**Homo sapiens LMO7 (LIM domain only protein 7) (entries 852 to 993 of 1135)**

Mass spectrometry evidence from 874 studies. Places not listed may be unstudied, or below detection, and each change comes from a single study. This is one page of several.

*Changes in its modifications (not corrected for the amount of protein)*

- S1510 phosphorylation (Q8WWI1): human foreskin fibroblast HFF-1 cells | monkeypox virus infection (24 h) vs mock | 8.4x higher (n=5)
- S1510 phosphorylation (Q8WWI1): human MCF7 breast cancer cells | long-term oestrogen deprivation (LTED) vs estradiol-supplemented wild type | 3.8x higher (n=3)
- S1510 phosphorylation (Q8WWI1): human MM.1S multiple myeloma cells | z-VAD-FMK added to carfilzomib vs carfilzomib alone | 1.8x lower (n=3)
- S1510 phosphorylation (Q8WWI1): human PANC-1 pancreatic carcinoma cells | vvDD-IL2 vaccinia virus infection vs mock | 1.6x lower (n=4)
- S1510 phosphorylation (Q8WWI1): human retinal pigment epithelial cells | okadaic acid vs untreated | 1.4x higher (n=3)
- S1510 phosphorylation (Q8WWI1): human RPE-1 retinal pigment epithelial cells | DYRK1A(WT)-SFB overexpression vs parental | 1.5x higher (n=4)
- S1510 phosphorylation (Q8WWI1): human RPE-1 retinal pigment epithelial cells | kinase-dead DYRK1A(K188R)-SFB vs wild-type DYRK1A-SFB overexpression | 1.8x lower (n=4)
- S1510 phosphorylation (Q8WWI1): differentiated human SGBS adipocytes at day 12 | 2 µM rosiglitazone vs solvent control | 2.7x lower (n=4)
- S1510 phosphorylation (Q8WWI1): human pluripotent stem cells differentiating into cerebral organoids | 1 day vs 0 min of differentiation | 1.4x lower (n=4)
- S1510 phosphorylation (Q8WWI1): human pluripotent stem cells differentiating into cerebral organoids | 4 days vs 0 min of differentiation | 1.9x lower (n=4)
- S1510 phosphorylation (Q8WWI1): human pluripotent stem cells differentiating into cerebral organoids | 8 days vs 0 min of differentiation | 2.2x lower (n=4)
- S1516 phosphorylation (Q8WWI1): human cardiac myocytes (HCM) in culture | 10% serum (10 min) vs untreated | 8.1x higher (n=4)
- S1516 phosphorylation (Q8WWI1): human foreskin fibroblast HFF-1 cells | monkeypox virus infection (24 h) vs mock | 17x higher (n=5)
- S1516 phosphorylation (Q8WWI1): human retinal pigment epithelial cells | okadaic acid vs untreated | 1.8x higher (n=3)
- S1516 phosphorylation (Q8WWI1): differentiated human SGBS adipocytes at day 12 | 2 µM rosiglitazone vs solvent control | 2.2x lower (n=4)
- S1516 phosphorylation (Q8WWI1): differentiated human SGBS adipocytes at day 12 vs human SGBS preadipocytes | differentiated adipocytes (solvent) vs preadipocytes | 1.7x lower (n=4)
- S1539 phosphorylation (Q8WWI1): human cardiac myocytes (HCM) in culture | 10% serum (10 min) vs untreated | 1.7x lower (n=4)
- S1563 phosphorylation (Q8WWI1): human ACHN kidney cancer cells with RICTOR shRNA vs human ACHN kidney cancer cells with scrambled shRNA | RICTOR shRNA vs scrambled shRNA, both not irradiated | 2.9x higher (n=4)
- S1563 phosphorylation (Q8WWI1): human ACHN kidney cancer cells with RICTOR shRNA vs human ACHN kidney cancer cells with scrambled shRNA | RICTOR shRNA vs scrambled shRNA, both after ionizing irradiation | 2.8x higher (n=4)
- S1563 phosphorylation (Q8WWI1): human cardiac myocytes (HCM) in culture | 10% serum (10 min) vs untreated | 3.2x higher (n=4)
- S1563 phosphorylation (Q8WWI1): human DLD-1 cells | 10% serum (10 min) vs untreated | 18x higher (n=4)
- S1563 phosphorylation (Q8WWI1): human HaCaT cells | 10% serum (10 min) vs untreated | 100x higher (n=4)
- S1563 phosphorylation (Q8WWI1): left ventricle myocardium of adult humans | advanced heart failure vs non-failing control | 2.2x higher (n=8)
- S1563 phosphorylation (Q8WWI1): human HepG2 cells | 10% serum (10 min) vs untreated | 15x higher (n=4)
- S1563 phosphorylation (Q8WWI1): human foreskin fibroblast HFF-1 cells | monkeypox virus infection (12 h) vs mock | 2.5x higher (n=5)
- S1563 phosphorylation (Q8WWI1): human ML-1 cells | 10% serum (10 min) vs untreated | 83x higher (n=4)
- S1563 phosphorylation (Q8WWI1): differentiated human SGBS adipocytes at day 12 | 2 µM rosiglitazone vs solvent control | 3.2x lower (n=4)
- S1563 phosphorylation (Q8WWI1): differentiated human SGBS adipocytes at day 12 vs human SGBS preadipocytes | differentiated adipocytes (solvent) vs preadipocytes | 4.2x lower (n=4)
- S1570 phosphorylation (Q8WWI1): human RPE-1 retinal pigment epithelial cells | kinase-dead DYRK1A(K188R)-SFB vs wild-type DYRK1A-SFB overexpression | 1.4x lower (n=4)
- S1586 phosphorylation (Q8WWI1): human 5637 bladder cancer cells | hypoxia and glucose deprivation vs normoxia and glucose-replete | 2x lower (n=3)
- S1586 phosphorylation (Q8WWI1): human A549 cells | HBSS starvation (1 h) vs fed DMEM | 1.6x lower (n=6)
- S1586 phosphorylation (Q8WWI1): human BL-2 Burkitt lymphoma cells | 30 min anti-IgM stimulation vs unstimulated, both with DMSO solvent | 2.1x lower (n=2)
- S1586 phosphorylation (Q8WWI1): human H1944 lung adenocarcinoma cells grown after hormone deprivation | hydrocortisone (2.75 µM, 48 h) vs vehicle | 2.7x higher (n=3)
- S1586 phosphorylation (Q8WWI1): human NCI-H358 lung cancer cells | MRTX1257 (72 h) vs DMSO | 1.5x higher (n=4)
- S1586 phosphorylation (Q8WWI1): human HaCaT cells | 10% serum (10 min) vs untreated | 1.5x lower (n=4)
- S1586 phosphorylation (Q8WWI1): left ventricle myocardium of adult humans | advanced heart failure vs non-failing control | 1.8x higher (n=8)
- S1586 phosphorylation (Q8WWI1): human PANC-1 pancreatic carcinoma cells | vvDD-IL2 vaccinia virus infection vs mock | 1.4x lower (n=4)
- S1586 phosphorylation (Q8WWI1): human RPE1 epithelial cells | DYRK1B-SFB overexpression (doxycycline, 36 h) vs DYRK1B control line | 3.2x higher (n=2)
- S1586 phosphorylation (Q8WWI1): human RPE-1 retinal pigment epithelial cells | DYRK1A(WT)-SFB overexpression vs parental | 5.5x higher (n=4)
- S1586 phosphorylation (Q8WWI1): human RPE-1 retinal pigment epithelial cells | kinase-dead DYRK1A(K188R)-SFB vs wild-type DYRK1A-SFB overexpression | 7.3x lower (n=4)
- S1586 phosphorylation (Q8WWI1): differentiated human SGBS adipocytes at day 12 | 2 µM rosiglitazone vs solvent control | 3.4x lower (n=4)
- S1591 phosphorylation (Q8WWI1): human RPE-1 retinal pigment epithelial cells | DYRK1A(WT)-SFB overexpression vs parental | 2.6x higher (n=4)
- S1591 phosphorylation (Q8WWI1): human RPE-1 retinal pigment epithelial cells | kinase-dead DYRK1A(K188R)-SFB vs wild-type DYRK1A-SFB overexpression | 3.2x lower (n=4)
- S1593 phosphorylation (Q8WWI1): human 59M ovarian cancer cells | CT45 siRNA vs control siRNA, carboplatin | 2.4x higher (n=4)
- S1593 phosphorylation (Q8WWI1): human H1944 lung adenocarcinoma cells grown after hormone deprivation | hydrocortisone (2.75 µM, 48 h) vs vehicle | 2.4x higher (n=3)
- S1593 phosphorylation (Q8WWI1): human NCI-H358 lung cancer cells | MRTX1257 (72 h) vs DMSO | 1.7x higher (n=4)
- S1593 phosphorylation (Q8WWI1): human MCF7 breast cancer cells | long-term oestrogen deprivation (LTED) vs estradiol-supplemented wild type | 11x higher (n=3)
- S1593 phosphorylation (Q8WWI1): human RPE1 epithelial cells | DYRK1B-SFB overexpression (doxycycline, 36 h) vs DYRK1B control line | 1.5x higher (n=2)
- S1593 phosphorylation (Q8WWI1): human RPE-1 retinal pigment epithelial cells | DYRK1A(WT)-SFB overexpression vs parental | 3.9x higher (n=4)
- S1593 phosphorylation (Q8WWI1): human RPE-1 retinal pigment epithelial cells | kinase-dead DYRK1A(K188R)-SFB vs wild-type DYRK1A-SFB overexpression | 5.3x lower (n=4)
- S1593 phosphorylation (Q8WWI1): differentiated human SGBS adipocytes at day 12 | 2 µM rosiglitazone vs solvent control | 3.1x higher (n=4)
- S1593 phosphorylation (Q8WWI1): differentiated human SGBS adipocytes at day 12 vs human SGBS preadipocytes | differentiated adipocytes (solvent) vs preadipocytes | 55x lower (n=4)
- S1593 phosphorylation (Q8WWI1): human pluripotent stem cells differentiating into cerebral organoids | 4 days vs 0 min of differentiation | 1.8x lower (n=4)
- S1593 phosphorylation (Q8WWI1): human pluripotent stem cells differentiating into cerebral organoids | 8 days vs 0 min of differentiation | 1.8x lower (n=4)
- S1593 phosphorylation (Q8WWI1): human SW-480 colorectal adenocarcinoma cells | LB-100 (4 µM, 12 h) vs untreated | 2x lower (n=4)
- S1593 phosphorylation (Q8WWI1): human SW837 colorectal cancer cells | MRTX1257 (72 h) vs DMSO | 1.4x higher (n=4)
- S1593 phosphorylation (Q8WWI1): human U251 glioblastoma cells | 10 µM L41 (72 h) vs untreated | 1.9x lower (n=4)
- S1593 phosphorylation (Q8WWI1): human U251 glioblastoma cells | 10 µM ALGERNON (72 h) vs untreated | 1.5x lower (n=4)
- S1595 phosphorylation (Q8WWI1): human RPE-1 retinal pigment epithelial cells | DYRK1A(WT)-SFB overexpression vs parental | 2.3x higher (n=4)
- S1595 phosphorylation (Q8WWI1): human RPE-1 retinal pigment epithelial cells | kinase-dead DYRK1A(K188R)-SFB vs wild-type DYRK1A-SFB overexpression | 2.6x lower (n=4)
- S1597 phosphorylation (Q8WWI1): human retinal pigment epithelial cells | okadaic acid vs untreated | 1.6x higher (n=3)
- S1597 phosphorylation (Q8WWI1): human RPE-1 retinal pigment epithelial cells | DYRK1A(WT)-SFB overexpression vs parental | 1.7x higher (n=4)
- S1597 phosphorylation (Q8WWI1): human RPE-1 retinal pigment epithelial cells | kinase-dead DYRK1A(K188R)-SFB vs wild-type DYRK1A-SFB overexpression | 1.9x lower (n=4)
- S211 phosphorylation (Q8WWI1): human retinal pigment epithelial cells | USP7 inhibitor (4 h) vs untreated | 1.6x higher (n=2)
- S211 phosphorylation (Q8WWI1): human retinal pigment epithelial cells | okadaic acid vs untreated | 8.9x higher (n=3)
- S217 phosphorylation (Q8WWI1): human RPE-1 retinal pigment epithelial cells | DYRK1A(WT)-SFB overexpression vs parental | 1.3x higher (n=4)
- S217 phosphorylation (Q8WWI1): human RPE-1 retinal pigment epithelial cells | kinase-dead DYRK1A(K188R)-SFB vs wild-type DYRK1A-SFB overexpression | 1.5x lower (n=4)
- S217 phosphorylation (Q8WWI1): differentiated human SGBS adipocytes at day 12 | 2 µM rosiglitazone vs solvent control | 4.6x lower (n=4)
- S217 phosphorylation (Q8WWI1): differentiated human SGBS adipocytes at day 12 vs human SGBS preadipocytes | differentiated adipocytes (solvent) vs preadipocytes | 2.1x lower (n=4)
- S221 phosphorylation (Q8WWI1): human BL-2 Burkitt lymphoma cells | 30 min anti-IgM stimulation vs unstimulated, both with DMSO solvent | 1.5x higher (n=2)
- S221 phosphorylation (Q8WWI1): human retinal pigment epithelial cells | okadaic acid vs untreated | 1.7x higher (n=3)
- S221 phosphorylation (Q8WWI1): differentiated human SGBS adipocytes at day 12 | 2 µM rosiglitazone vs solvent control | 4.7x lower (n=4)
- S221 phosphorylation (Q8WWI1): differentiated human SGBS adipocytes at day 12 vs human SGBS preadipocytes | differentiated adipocytes (solvent) vs preadipocytes | 2.1x lower (n=4)
- S246 phosphorylation (Q8WWI1): human 5637 bladder cancer cells | hypoxia and glucose deprivation vs normoxia and glucose-replete | 3.1x higher (n=3)
- S246 phosphorylation (Q8WWI1): human BL-2 Burkitt lymphoma cells | 30 min anti-IgM stimulation vs unstimulated, both with DMSO solvent | 1.3x lower (n=2)
- S246 phosphorylation (Q8WWI1): human foreskin fibroblast HFF-1 cells | monkeypox virus infection (24 h) vs mock | 1.5x higher (n=5)
- S246 phosphorylation (Q8WWI1): human ML-1 cells | 10% serum (10 min) vs untreated | 1.8x lower (n=4)
- S246 phosphorylation (Q8WWI1): human OE19 oesophageal adenocarcinoma cells | lapatinib (24 h) vs DMSO | 1.9x lower (n=3)
- S246 phosphorylation (Q8WWI1): human OVCAR-8 ovarian cancer cells | brigatinib (2.5 µM, 1 h) vs untreated | 2x lower (n=3)
- S246 phosphorylation (Q8WWI1): human OVCAR-8 ovarian cancer cells | brigatinib (2.5 µM, 24 h) vs untreated | 2.1x lower (n=3)
- S246 phosphorylation (Q8WWI1): human pancreatic ductal adenocarcinoma cells | copanlisib plus subasumstat (24 h) vs vehicle control (24 h) | 2.1x higher (n=3)
- S246 phosphorylation (Q8WWI1): human retinal pigment epithelial cells | okadaic acid vs untreated | 1.8x lower (n=3)
- S246 phosphorylation (Q8WWI1): human RPE-1 retinal pigment epithelial cells | DYRK1A(WT)-SFB overexpression vs parental | 1.5x higher (n=4)
- S246 phosphorylation (Q8WWI1): human RPE-1 retinal pigment epithelial cells | kinase-dead DYRK1A(K188R)-SFB vs wild-type DYRK1A-SFB overexpression | 1.6x lower (n=4)
- S246 phosphorylation (Q8WWI1): differentiated human SGBS adipocytes at day 12 | 2 µM rosiglitazone vs solvent control | 3.1x lower (n=4)
- S246 phosphorylation (Q8WWI1): human SW-480 colorectal adenocarcinoma cells | LB-100 (4 µM, 12 h) vs untreated | 1.8x lower (n=4)
- S246 phosphorylation (Q8WWI1): human T24 bladder cancer cells | hypoxia and glucose deprivation vs normoxia and glucose-replete | 3.3x higher (n=3)
- S249 phosphorylation (Q8WWI1): human retinal pigment epithelial cells | okadaic acid vs untreated | 1.7x lower (n=3)
- S249 phosphorylation (Q8WWI1): human RPE-1 retinal pigment epithelial cells | DYRK1A(WT)-SFB overexpression vs parental | 1.7x higher (n=4)
- S249 phosphorylation (Q8WWI1): human RPE-1 retinal pigment epithelial cells | kinase-dead DYRK1A(K188R)-SFB vs wild-type DYRK1A-SFB overexpression | 1.9x lower (n=4)
- S257 phosphorylation (Q8WWI1): human cardiac myocytes (HCM) in culture | 10% serum (10 min) vs untreated | 2.5x lower (n=4)
- S257 phosphorylation (Q8WWI1): differentiated human SGBS adipocytes at day 12 | 2 µM rosiglitazone vs solvent control | 5.6x lower (n=4)
- S263 phosphorylation (Q8WWI1): human cardiac myocytes (HCM) in culture | 10% serum (10 min) vs untreated | 6.6x lower (n=4)
- S263 phosphorylation (Q8WWI1): human DLD-1 cells | 10% serum (10 min) vs untreated | 41x lower (n=4)
- S263 phosphorylation (Q8WWI1): human HaCaT cells | 10% serum (10 min) vs untreated | 8.9x lower (n=4)
- S263 phosphorylation (Q8WWI1): human RPE-1 retinal pigment epithelial cells | DYRK1A(WT)-SFB overexpression vs parental | 1.3x higher (n=4)
- S263 phosphorylation (Q8WWI1): human RPE-1 retinal pigment epithelial cells | kinase-dead DYRK1A(K188R)-SFB vs wild-type DYRK1A-SFB overexpression | 1.8x lower (n=4)
- S263 phosphorylation (Q8WWI1): differentiated human SGBS adipocytes at day 12 vs human SGBS preadipocytes | differentiated adipocytes (solvent) vs preadipocytes | quantified only in preadipocytes (n=4)
- S276 phosphorylation (Q8WWI1): human HaCaT cells | 10% serum (10 min) vs untreated | 6.8x lower (n=4)
- S276 phosphorylation (Q8WWI1): human Jurkat T cells | activation for 6 h vs unstimulated | 1.5x lower (n=3)
- S276 phosphorylation (Q8WWI1): human pancreatic ductal adenocarcinoma cells | copanlisib plus subasumstat (24 h) vs vehicle control (24 h) | 2.1x higher (n=3)
- S276 phosphorylation (Q8WWI1): human retinal pigment epithelial cells | USP7 inhibitor (4 h) vs untreated | 2.1x higher (n=2)
- S276 phosphorylation (Q8WWI1): human retinal pigment epithelial cells | okadaic acid vs untreated | 2.2x higher (n=3)
- S276 phosphorylation (Q8WWI1): human RPE1 epithelial cells | DYRK1B-SFB overexpression (doxycycline, 36 h) vs DYRK1B control line | 1.5x higher (n=2)
- S276 phosphorylation (Q8WWI1): differentiated human SGBS adipocytes at day 12 | 2 µM rosiglitazone vs solvent control | 2.4x lower (n=4)
- S276 phosphorylation (Q8WWI1): human SW-480 colorectal adenocarcinoma cells | LB-100 (4 µM, 12 h) vs untreated | 1.8x lower (n=4)
- S276 and/or S280 phosphorylation (Q8WWI1): human 59M ovarian cancer cells | CT45 siRNA vs control siRNA, untreated | 2x higher (n=4)
- S280 phosphorylation (Q8WWI1): human retinal pigment epithelial cells | USP7 inhibitor (2 h) vs untreated | 2.3x higher (n=3)
- S280 phosphorylation (Q8WWI1): human retinal pigment epithelial cells | USP7 inhibitor (4 h) vs untreated | 6x higher (n=2)
- S280 phosphorylation (Q8WWI1): human retinal pigment epithelial cells | okadaic acid vs untreated | 4.9x higher (n=3)
- S280 phosphorylation (Q8WWI1): differentiated human SGBS adipocytes at day 12 vs human SGBS preadipocytes | differentiated adipocytes (solvent) vs preadipocytes | 2.1x higher (n=4)
- S280 phosphorylation (Q8WWI1): human pluripotent stem cells differentiating into cerebral organoids | 8 days vs 0 min of differentiation | 1.7x lower (n=4)
- S300 phosphorylation (Q8WWI1): human cardiac myocytes (HCM) in culture | 10% serum (10 min) vs untreated | 2.1x lower (n=4)
- S300 phosphorylation (Q8WWI1): left ventricle myocardium of adult humans | advanced heart failure vs non-failing control | 4.2x lower (n=8)
- S300 phosphorylation (Q8WWI1): human hepatocellular carcinoma cells, phosphopeptide-enriched | glucagon vs vehicle | 5.2x higher (n=4)
- S300 phosphorylation (Q8WWI1): human retinal pigment epithelial cells | USP7 inhibitor (2 h) vs untreated | 1.7x higher (n=3)
- S300 phosphorylation (Q8WWI1): human retinal pigment epithelial cells | USP7 inhibitor (4 h) vs untreated | 3x higher (n=2)
- S300 phosphorylation (Q8WWI1): human retinal pigment epithelial cells | okadaic acid vs untreated | 2.3x higher (n=3)
- S300 phosphorylation (Q8WWI1): differentiated human SGBS adipocytes at day 12 vs human SGBS preadipocytes | differentiated adipocytes (solvent) vs preadipocytes | 22x lower (n=4)
- S322 phosphorylation (Q8WWI1): human BL-2 Burkitt lymphoma cells | 30 min anti-IgM stimulation vs unstimulated, both with DMSO solvent | 1.8x higher (n=2)
- S322 phosphorylation (Q8WWI1): human RPE1 epithelial cells | DYRK1B-SFB overexpression (doxycycline, 36 h) vs DYRK1B control line | 1.4x higher (n=2)
- S704 phosphorylation (Q8WWI1): human 5637 bladder cancer cells | hypoxia and glucose deprivation vs normoxia and glucose-replete | 2.8x higher (n=3)
- S704 phosphorylation (Q8WWI1): human cardiac myocytes (HCM) in culture | 10% serum (10 min) vs untreated | 2.1x lower (n=4)
- S704 phosphorylation (Q8WWI1): human NCI-H358 lung cancer cells | MRTX1257 (72 h) vs DMSO | 1.6x higher (n=4)
- S704 phosphorylation (Q8WWI1): human HaCaT cells | 10% serum (10 min) vs untreated | 1.8x lower (n=4)
- S704 phosphorylation (Q8WWI1): human HCT116 cells | Salmonella infection for 2 h vs 30 min | 1.6x higher (n=3)
- S704 phosphorylation (Q8WWI1): human foreskin fibroblast HFF-1 cells | monkeypox virus infection (24 h) vs mock | 1.8x lower (n=5)
- S704 phosphorylation (Q8WWI1): human MIA PaCa-2 cells | 10% serum (10 min) vs untreated | 2.5x lower (n=4)
- S704 phosphorylation (Q8WWI1): human ML-1 cells | 10% serum (10 min) vs untreated | 1.8x lower (n=4)
- S704 phosphorylation (Q8WWI1): human OVCAR5 ovarian cancer cells | cisplatin for 24 h vs untreated, V5-CT45 cells | 2x lower (n=4)
- S704 phosphorylation (Q8WWI1): human retinal pigment epithelial cells | USP7 inhibitor (2 h) vs untreated | 1.3x lower (n=3)
- S704 phosphorylation (Q8WWI1): human retinal pigment epithelial cells | USP7 inhibitor (4 h) vs untreated | 1.7x lower (n=2)
- S704 phosphorylation (Q8WWI1): human RPE-1 retinal pigment epithelial cells | DYRK1A(WT)-SFB overexpression vs parental | 1.6x higher (n=4)
- S704 phosphorylation (Q8WWI1): human RPE-1 retinal pigment epithelial cells | kinase-dead DYRK1A(K188R)-SFB vs wild-type DYRK1A-SFB overexpression | 2.1x lower (n=4)
- S704 phosphorylation (Q8WWI1): differentiated human SGBS adipocytes at day 12 | 2 µM rosiglitazone vs solvent control | 4.6x lower (n=4)
- S704 phosphorylation (Q8WWI1): human pluripotent stem cells differentiating into cerebral organoids | 1 day vs 0 min of differentiation | 1.3x lower (n=4)
- S704 phosphorylation (Q8WWI1): human pluripotent stem cells differentiating into cerebral organoids | 4 days vs 0 min of differentiation | 1.4x lower (n=4)
- S704 phosphorylation (Q8WWI1): human pluripotent stem cells differentiating into cerebral organoids | 8 days vs 0 min of differentiation | 1.5x lower (n=4)
- S704 phosphorylation (Q8WWI1): orthotopic xenograft tumours of human HPAF-II pancreatic cancer cells in NSG mice | ETC-159 (56 h) vs vehicle | 1.7x higher (n=5)
- S706 phosphorylation (Q8WWI1): human A549 cells | HBSS starvation (1 h) vs fed DMEM | 2.1x lower (n=6)
- S706 phosphorylation (Q8WWI1): human H1944 lung adenocarcinoma cells grown after hormone deprivation | hydrocortisone (2.75 µM, 48 h) vs vehicle | 3.1x higher (n=3)
- S706 phosphorylation (Q8WWI1): human NCI-H358 lung cancer cells | MRTX1257 (72 h) vs DMSO | 1.9x higher (n=4)